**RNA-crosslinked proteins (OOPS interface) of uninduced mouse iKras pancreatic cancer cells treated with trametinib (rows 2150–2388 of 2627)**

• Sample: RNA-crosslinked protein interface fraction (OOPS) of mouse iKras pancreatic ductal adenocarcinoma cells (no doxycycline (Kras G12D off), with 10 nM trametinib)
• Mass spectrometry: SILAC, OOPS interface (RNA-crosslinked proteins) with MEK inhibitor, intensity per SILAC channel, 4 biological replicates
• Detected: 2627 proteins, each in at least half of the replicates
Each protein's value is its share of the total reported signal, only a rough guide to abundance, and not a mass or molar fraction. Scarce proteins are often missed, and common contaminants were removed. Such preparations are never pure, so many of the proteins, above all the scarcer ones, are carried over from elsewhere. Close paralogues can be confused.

Symbol,Description,Abundance (ppm),Seen in,Usual location
Irf2bp1,Interferon regulatory factor 2-binding protein 1,5.4,2/4,nucleus
Gm2a,Ganglioside GM2 activator,5.4,3/4,lysosome
Ndufv1,"NADH dehydrogenase [ubiquinone] flavoprotein 1, mitochondrial",5.4,2/4,mitochondrion
Kdm3b,Lysine-specific demethylase 3B,5.4,4/4,nucleus
Aldh16a1,Aldehyde dehydrogenase family 16 member A1,5.4,3/4,
Pdcd2,Programmed cell death protein 2,5.4,3/4,nucleus
Pkhd1l1,Fibrocystin-L,5.4,3/4,membrane and cell projection
Arl2,ADP-ribosylation factor-like protein 2,5.4,3/4,mitochondrion and cytoplasm
Tjap1,Tight junction-associated protein 1,5.3,3/4,Golgi and cell junction
Relch,RAB11-binding protein RELCH,5.3,4/4,recycling endosome and Golgi
Tpd52,Tumor protein D52,5.3,4/4,
Cwc15,Spliceosome-associated protein CWC15 homolog,5.3,3/4,nucleus
Pkn1,Serine/threonine-protein kinase N1,5.3,3/4,cytoplasm and nucleus
Nln,"Neurolysin, mitochondrial",5.3,3/4,mitochondrion and cytoplasm
Syap1,Synapse-associated protein 1,5.3,2/4,cytoplasm and perinuclear region
Taf1,Transcription initiation factor TFIID subunit 1,5.3,2/4,nucleus
Tbc1d15,TBC1 domain family member 15,5.3,3/4,cytoplasm
Ddx39a,ATP-dependent RNA helicase DDX39A,5.3,2/4,nucleus and cytoplasm
Rtn4,Reticulon-4,5.2,2/4,endoplasmic reticulum and cell membrane
Stx7,Syntaxin-7,5.2,2/4,early endosome membrane
Hsd17b10,3-hydroxyacyl-CoA dehydrogenase type-2,5.2,3/4,mitochondrion
Chmp4c,Charged multivesicular body protein 4c,5.2,4/4,cytoplasm and cytosol
Scrn3,Secernin-3,5.2,3/4,
Fastkd5,"FAST kinase domain-containing protein 5, mitochondrial",5.2,3/4,mitochondrion
Eed,Polycomb protein EED,5.1,3/4,nucleus and chromosome
Proser1,Proline and serine-rich protein 1,5.1,2/4,
Trip11,Thyroid hormone receptor interactor 11,5.1,3/4,
Nup155,Nuclear pore complex protein Nup155,5.1,3/4,nucleus and nuclear pore complex
Cops3,COP9 signalosome complex subunit 3,5,4/4,cytoplasm and nucleus
Chordc1,Cysteine and histidine-rich domain-containing protein 1,5,3/4,
Haus6,"HAUS augmin-like complex, subunit 6",5,3/4,
Ap1g1,AP-1 complex subunit gamma-1,5,2/4,Golgi and cytoplasmic vesicle
Vps35l,VPS35 endosomal protein-sorting factor-like,5,2/4,membrane and endosome
Pfdn5,Prefoldin subunit 5,5,4/4,nucleus
Mcts1/Mcts2,Malignant T-cell-amplified sequence 1,5,4/4,cytoplasm
Cc2d1a,Coiled-coil and C2 domain-containing protein 1A,4.9,2/4,cytoplasm and nucleus
Hdhd2,Haloacid dehalogenase-like hydrolase domain-containing protein 2,4.9,3/4,
Thoc3,THO complex subunit 3,4.9,3/4,nucleus
Micu1,"Calcium uptake protein 1, mitochondrial",4.8,3/4,mitochondrion
Aen,Apoptosis-enhancing nuclease,4.8,3/4,nucleus and nucleolus
Naf1,H/ACA ribonucleoprotein complex non-core subunit NAF1,4.8,3/4,cytoplasm and nucleus
Ak1,Adenylate kinase isoenzyme 1,4.8,2/4,cytoplasm
Stag2,Cohesin subunit SA-2,4.8,3/4,nucleus and chromosome
Ptprj,Receptor-type tyrosine-protein phosphatase eta,4.8,2/4,cell membrane and cell projection
Mrpl23,Large ribosomal subunit protein uL23m,4.8,2/4,mitochondrion
Bag2,BAG family molecular chaperone regulator 2,4.8,2/4,
Trip10,Cdc42-interacting protein 4,4.7,4/4,cytoplasm and cytoskeleton
Fkbp8,Peptidyl-prolyl cis-trans isomerase FKBP8,4.7,4/4,mitochondrion
Mcu,"Calcium uniporter protein, mitochondrial",4.7,2/4,mitochondrion
Psmb1,Proteasome subunit beta type-1,4.7,3/4,cytoplasm and nucleus
Por,NADPH--cytochrome P450 reductase,4.7,3/4,endoplasmic reticulum
Rps21,Small ribosomal subunit protein eS21,4.7,3/4,cytoplasm and cytosol
Skic2,Superkiller complex protein 2,4.7,4/4,nucleus and cytoplasm
Klc4,Kinesin light chain 4,4.7,3/4,cytoplasm and cytoskeleton
Ep300,Histone acetyltransferase p300,4.7,2/4,cytoplasm and nucleus
Vps26a,Vacuolar protein sorting-associated protein 26A,4.7,3/4,cytoplasm and endosome membrane
Rpl36,Large ribosomal subunit protein eL36,4.7,2/4,cytoplasm and cytosol
Stx5,Syntaxin-5,4.6,2/4,endoplasmic reticulum and Golgi
Mrpl10,Large ribosomal subunit protein uL10m,4.6,4/4,mitochondrion
Nectin2,Nectin-2,4.6,2/4,cell membrane
Apbb2,Amyloid beta precursor protein binding family B member 2,4.6,2/4,endoplasmic reticulum and Golgi
Elmo1,Engulfment and cell motility protein 1,4.6,3/4,cytoplasm and cell membrane
Paip1,Polyadenylate-binding protein-interacting protein 1,4.6,2/4,cytoplasm
Ccdc12,Coiled-coil domain-containing protein 12,4.6,2/4,
Ythdc1,YTH domain-containing protein 1,4.6,3/4,nucleus
H1-1,Histone H1.1,4.5,2/4,nucleus and chromosome
Mrps17,Small ribosomal subunit protein uS17m,4.5,3/4,mitochondrion
Acp6,Lysophosphatidic acid phosphatase type 6,4.5,2/4,mitochondrion
Adh5,Alcohol dehydrogenase class-3,4.5,2/4,cytoplasm
Grm1,Metabotropic glutamate receptor 1,4.5,4/4,cell membrane and postsynaptic cell membrane
Cpne8,Copine-8,4.5,2/4,
Mcmbp,Mini-chromosome maintenance complex-binding protein,4.5,3/4,nucleus
Uvssa,UV-stimulated scaffold protein A,4.5,3/4,chromosome
Rala,Ras-related protein Ral-A,4.4,3/4,cell membrane and cleavage furrow
Hsd17b4,Peroxisomal multifunctional enzyme type 2,4.4,3/4,peroxisome
Kmt2d,Histone-lysine N-methyltransferase 2D,4.4,2/4,nucleus
Mrpl27,Large ribosomal subunit protein bL27m,4.4,2/4,mitochondrion
Drap1,Dr1-associated corepressor,4.3,4/4,nucleus
Il1rn,Interleukin-1 receptor antagonist protein,4.3,3/4,secreted and cytoplasm
Adam9,Disintegrin and metalloproteinase domain-containing protein 9,4.3,3/4,cell membrane
Mrpl12,Large ribosomal subunit protein bL12m,4.3,2/4,mitochondrion
Tnpo3,Transportin-3,4.3,3/4,nucleus and cytoplasm
Gbf1,Golgi-specific brefeldin A-resistance guanine nucleotide exchange factor 1,4.2,2/4,Golgi and endoplasmic reticulum
Arid5b,AT-rich interactive domain-containing protein 5B,4.2,4/4,nucleus
Scrn2,Secernin-2,4.2,3/4,
Csnk1g3/Csnk1g2,Casein kinase I isoform gamma-3,4.2,2/4,cytoplasm
Fis1,Mitochondrial fission 1 protein,4.2,4/4,mitochondrion and peroxisome
Casp9,Caspase-9,4.2,3/4,
Ppp1r7,Protein phosphatase 1 regulatory subunit 7,4.2,3/4,nucleus
Smyd5,Protein-lysine N-trimethyltransferase SMYD5,4.1,2/4,cytoplasm
Rab11fip1,Rab11 family-interacting protein 1,4.1,4/4,recycling endosome and cytoplasmic vesicle
Impdh2,Inosine-5'-monophosphate dehydrogenase 2,4.1,3/4,cytoplasm and nucleus
Cops5,COP9 signalosome complex subunit 5,4.1,3/4,cytoplasm and cytosol
Ifih1,Interferon-induced helicase C domain-containing protein 1,4.1,4/4,cytoplasm and nucleus
Ankh,Mineralization regulator ANKH,4.1,3/4,cell membrane
Cenpv,Centromere protein V,4.1,2/4,chromosome and centromere
Nbeal2,Neurobeachin-like protein 2,4.1,2/4,endoplasmic reticulum
Atp5f1d,"ATP synthase F(1) complex subunit delta, mitochondrial",4.1,4/4,mitochondrion
Pea15,Astrocytic phosphoprotein PEA-15,4.1,3/4,cytoplasm
Sarnp,SAP domain-containing ribonucleoprotein,4.1,2/4,nucleus
Vta1,Vacuolar protein sorting-associated protein VTA1 homolog,4,3/4,cytoplasm and endosome membrane
Rimoc1,RAB7A-interacting MON1-CCZ1 complex subunit 1,4,3/4,cytoplasm and cytosol
Trappc3,Trafficking protein particle complex subunit 3,4,2/4,Golgi and endoplasmic reticulum
Arhgap23,Rho GTPase-activating protein 23,4,2/4,
Pih1d1,PIH1 domain-containing protein 1,4,2/4,nucleus
Chaf1a,Chromatin assembly factor 1 subunit A,3.9,3/4,nucleus
Samd4a,Protein Smaug homolog 1,3.9,2/4,cytoplasm and cell projection
Uhrf1,E3 ubiquitin-protein ligase UHRF1,3.9,3/4,nucleus
Galnt2,Polypeptide N-acetylgalactosaminyltransferase 2,3.9,2/4,Golgi and secreted
Pdxdc1,Pyridoxal-dependent decarboxylase domain-containing protein 1,3.9,4/4,
Secisbp2,Selenocysteine insertion sequence-binding protein 2,3.9,2/4,cytoplasm and nucleus
Gna11,Guanine nucleotide-binding protein subunit alpha-11,3.9,3/4,cell membrane and cytoplasm
Dtx3l,E3 ubiquitin-protein ligase DTX3L,3.8,4/4,cytoplasm and nucleus
Pcyox1,Prenylcysteine oxidase 1,3.8,3/4,lysosome
Cyp51a1,Lanosterol 14-alpha demethylase,3.8,3/4,endoplasmic reticulum and microsome membrane
Setd1a,Histone-lysine N-methyltransferase SETD1A,3.8,2/4,nucleus and chromosome
Dap3,Small ribosomal subunit protein mS29,3.8,2/4,mitochondrion
Utp4,U3 small nucleolar RNA-associated protein 4 homolog,3.8,2/4,nucleus and nucleolus
Trim24,Transcription intermediary factor 1-alpha,3.8,2/4,nucleus and cytoplasm
Ascc1,Activating signal cointegrator 1 complex subunit 1,3.8,3/4,nucleus
Lgalsl,Galectin-related protein,3.8,3/4,
Onecut2/Onecut3,One cut domain family member 2,3.8,2/4,nucleus
Pcdhgc3,Protocadherin gamma-C3,3.8,4/4,
Eps15l1,Epidermal growth factor receptor substrate 15-like 1,3.8,2/4,cell membrane and nucleus
Chst12,Carbohydrate sulfotransferase 12,3.8,2/4,Golgi
Psmb6,Proteasome subunit beta type-6,3.8,3/4,cytoplasm and nucleus
Scamp3,Secretory carrier-associated membrane protein 3,3.7,2/4,membrane
Mms19,MMS19 nucleotide excision repair protein homolog,3.7,3/4,nucleus and cytoplasm
Kif4,Chromosome-associated kinesin KIF4,3.7,3/4,nucleus and chromosome
Wdr5,WD repeat-containing protein 5,3.7,4/4,nucleus
Smg6,Telomerase-binding protein EST1A,3.7,3/4,nucleus and nucleolus
Serpine1,Plasminogen activator inhibitor 1,3.6,2/4,secreted
Rassf7,Ras association domain-containing protein 7,3.6,4/4,cytoplasm and cytoskeleton
Tnfrsf21,Tumor necrosis factor receptor superfamily member 21,3.6,3/4,cell membrane
Hgh1,Protein HGH1 homolog,3.6,4/4,
Ubr5,E3 ubiquitin-protein ligase UBR5,3.6,3/4,nucleus and cytoplasm
Banf1,Barrier-to-autointegration factor,3.6,4/4,nucleus and chromosome
Dpy30,Protein dpy-30 homolog,3.6,3/4,nucleus and Golgi
Aarsd1,Alanyl-tRNA editing protein Aarsd1,3.6,2/4,cytoplasm
Ankfy1,Rabankyrin-5,3.6,2/4,cytoplasm and endosome membrane
Scaper,S phase cyclin A-associated protein in the ER,3.5,2/4,
Jak1,Tyrosine-protein kinase JAK1,3.5,4/4,endomembrane system
Rcc1,Regulator of chromosome condensation,3.5,2/4,nucleus and chromosome
Kcmf1,E3 ubiquitin-protein ligase KCMF1,3.5,4/4,cytoplasm and late endosome
Wapl,Wings apart-like protein homolog,3.5,4/4,nucleus and chromosome
Zfpl1,Zinc finger protein-like 1,3.4,3/4,Golgi
Lactb2,Endoribonuclease LACTB2,3.4,2/4,mitochondrion
Parp12,Protein mono-ADP-ribosyltransferase PARP12,3.4,2/4,nucleus and Golgi
Rhoa,Transforming protein RhoA,3.4,4/4,cell membrane and cytoplasm
Arhgef5,Rho guanine nucleotide exchange factor 5,3.4,2/4,nucleus and cytoplasm
Znf281,Zinc finger protein 281,3.4,2/4,nucleus
Vps45,Vacuolar protein sorting-associated protein 45,3.4,2/4,Golgi and endosome membrane
Spag7,Sperm-associated antigen 7,3.4,4/4,nucleus
Sipa1l3,Signal-induced proliferation-associated 1-like protein 3,3.4,3/4,apical cell membrane
Wtap,Pre-mRNA-splicing regulator WTAP,3.3,4/4,nucleus and nucleoplasm
Aim2,Interferon-inducible protein AIM2,3.3,2/4,cytoplasm and inflammasome
Tecr,Very-long-chain enoyl-CoA reductase,3.3,2/4,endoplasmic reticulum
Parp4,Protein mono-ADP-ribosyltransferase PARP4,3.3,2/4,cytoplasm and nucleus
Plekho2,Pleckstrin homology domain-containing family O member 2,3.3,2/4,
Zc3h13,Zinc finger CCCH domain-containing protein 13,3.3,4/4,nucleus and nucleoplasm
Hspa13,Heat shock 70 kDa protein 13,3.3,2/4,microsome and endoplasmic reticulum
Gemin2,Gem-associated protein 2,3.3,4/4,nucleus and gem
Rpa1,Replication protein A 70 kDa DNA-binding subunit,3.2,2/4,nucleus and pml body
Mavs,Mitochondrial antiviral-signaling protein,3.2,4/4,mitochondrion and peroxisome
Lrrc1,Leucine-rich repeat-containing protein 1,3.2,3/4,cytoplasm and membrane
Pdhx,"Pyruvate dehydrogenase protein X component, mitochondrial",3.2,2/4,mitochondrion
Odr4,Protein odr-4 homolog,3.2,2/4,membrane
Abcd3,ATP-binding cassette sub-family D member 3,3.2,2/4,peroxisome
Pbxip1,Pre-B-cell leukemia transcription factor-interacting protein 1,3.1,2/4,cytoplasm and cytoskeleton
Wdr12,Ribosome biogenesis protein WDR12,3.1,2/4,nucleus and nucleolus
Stx16,Syntaxin-16,3.1,4/4,Golgi
Lig1,DNA ligase,3.1,3/4,
Cyc1,"Cytochrome c1, heme protein, mitochondrial",3.1,2/4,mitochondrion
Snap47,Synaptosomal-associated protein 47,3.1,4/4,endomembrane system and cytoplasm
Gcc2,GRIP and coiled-coil domain-containing protein 2,3.1,2/4,cytoplasm and Golgi
Ablim3,Actin-binding LIM protein 3,3.1,3/4,cytoplasm
Pacsin3,Protein kinase C and casein kinase II substrate protein 3,3.1,2/4,cytoplasm and cell membrane
Fto,Alpha-ketoglutarate-dependent dioxygenase FTO,3,3/4,nucleus and cytoplasm
Arl8a/Arl8b,ADP-ribosylation factor-like protein 8A,3,2/4,late endosome membrane and lysosome
Ehd2,EH domain-containing protein 2,3,3/4,cell membrane and membrane
Acsl4,Long-chain-fatty-acid--CoA ligase 4,3,3/4,mitochondrion and peroxisome
Arl1,ADP-ribosylation factor-like protein 1,3,3/4,Golgi and membrane
Fhip2a,FHF complex subunit HOOK interacting protein 2A,3,3/4,
Kif1a/Kif1b,Kinesin-like protein KIF1A,3,4/4,cytoplasm and cytoskeleton
Minpp1,Multiple inositol polyphosphate phosphatase 1,3,3/4,endoplasmic reticulum and secreted
Exoc5,Exocyst complex component 5,3,3/4,cytoplasm and midbody
Exosc10,Exosome complex component 10,3,2/4,cytoplasm and nucleus
Urod,Uroporphyrinogen decarboxylase,3,3/4,cytoplasm and cytosol
Flot2,Flotillin-2,2.9,4/4,cell membrane and membrane
Iqgap2,Ras GTPase-activating-like protein IQGAP2,2.9,2/4,
Slc25a1,"Tricarboxylate transport protein, mitochondrial",2.9,2/4,mitochondrion
Nvl,Nuclear valosin-containing protein-like,2.9,2/4,nucleus and nucleolus
Immt,MICOS complex subunit Mic60,2.9,2/4,mitochondrion
Hagh,"Hydroxyacylglutathione hydrolase, mitochondrial",2.9,2/4,mitochondrion and cytoplasm
Meis1,Homeobox protein Meis1,2.9,3/4,nucleus
Ccdc43,Coiled-coil domain-containing protein 43,2.8,4/4,
Sh3glb2,Endophilin-B2,2.8,2/4,cytoplasm
Kpna6,Importin subunit alpha-7,2.8,3/4,cytoplasm
Rnpep,Aminopeptidase B,2.8,2/4,secreted
Scp2,Sterol carrier protein 2,2.8,2/4,cytoplasm and peroxisome
Akt1,RAC-alpha serine/threonine-protein kinase,2.8,2/4,cytoplasm and nucleus
Add1,Alpha-adducin,2.8,2/4,cytoplasm and cytoskeleton
Snrpf,Small nuclear ribonucleoprotein F,2.8,2/4,cytoplasm and cytosol
Hdac1,Histone deacetylase 1,2.8,2/4,nucleus
Myo10,Unconventional myosin-X,2.7,2/4,cytoplasm and cytosol
Pgp,Glycerol-3-phosphate phosphatase,2.7,2/4,
Prpsap1,Phosphoribosyl pyrophosphate synthase-associated protein 1,2.7,2/4,
Gls,"Glutaminase kidney isoform, mitochondrial",2.7,3/4,mitochondrion and cytoplasm
Atrn,Attractin,2.6,2/4,cell membrane
Mapk14,Mitogen-activated protein kinase 14,2.6,2/4,cytoplasm and nucleus
Vps37c,Vacuolar protein sorting-associated protein 37C,2.6,2/4,late endosome membrane
Gga1,ADP-ribosylation factor-binding protein GGA1,2.6,4/4,Golgi and endosome membrane
Atg5,Autophagy protein 5,2.6,2/4,cytoplasm and preautophagosomal structure membrane
Cbx1,Chromobox protein homolog 1,2.6,4/4,nucleus
Mrpl39,Large ribosomal subunit protein mL39,2.6,2/4,mitochondrion
Slc25a12,"Electrogenic aspartate/glutamate antiporter SLC25A12, mitochondrial",2.6,3/4,mitochondrion
Aldh9a1,4-trimethylaminobutyraldehyde dehydrogenase,2.6,2/4,cytoplasm and cytosol
Aspscr1,Tether containing UBX domain for GLUT4,2.6,4/4,endomembrane system and endoplasmic reticulum
Rap1gds1,Rap1 GTPase-GDP dissociation stimulator 1,2.5,4/4,cytoplasm and cytosol
Bag4,BAG family molecular chaperone regulator 4,2.5,2/4,cytoplasm
Atp6v1c1,V-type proton ATPase subunit C 1,2.5,3/4,cytoplasmic vesicle and secretory vesicle
Slc5a3,Sodium/myo-inositol cotransporter,2.5,2/4,apical cell membrane and basolateral cell membrane
Etv6,Transcription factor ETV6,2.5,4/4,nucleus
Tars2,"Threonine--tRNA ligase, mitochondrial",2.5,2/4,mitochondrion
Nubp2,Cytosolic Fe-S cluster assembly factor NUBP2,2.5,3/4,nucleus and cytoplasm
Nploc4,Nuclear protein localization protein 4 homolog,2.5,2/4,cytoplasm and cytosol
Mbd3,Methyl-CpG-binding domain protein 3,2.5,3/4,nucleus and chromosome
Tent2,Poly(A) RNA polymerase GLD2,2.5,2/4,cytoplasm and nucleus
Plaa,Phospholipase A-2-activating protein,2.5,2/4,nucleus and cytoplasm
Rprd1b,Regulation of nuclear pre-mRNA domain-containing protein 1B,2.5,2/4,nucleus
Mrps18b,Small ribosomal subunit protein mS40,2.5,3/4,mitochondrion
Rae1,mRNA export factor,2.5,2/4,cytoplasm and nucleus
Xab2,Pre-mRNA-splicing factor SYF1,2.4,2/4,nucleus
Cdk18,Cyclin-dependent kinase 18,2.4,3/4,
Tbl1x,F-box-like/WD repeat-containing protein TBL1X,2.4,2/4,nucleus
Lmf2,Lipase maturation factor 2,2.4,2/4,endoplasmic reticulum
Polr1c,DNA-directed RNA polymerases I and III subunit RPAC1,2.4,2/4,nucleus and cytoplasm
Spart,Spartin,2.4,2/4,cytoplasm and midbody
Ddost,Dolichyl-diphosphooligosaccharide--protein glycosyltransferase 48 kDa subunit,2.4,2/4,endoplasmic reticulum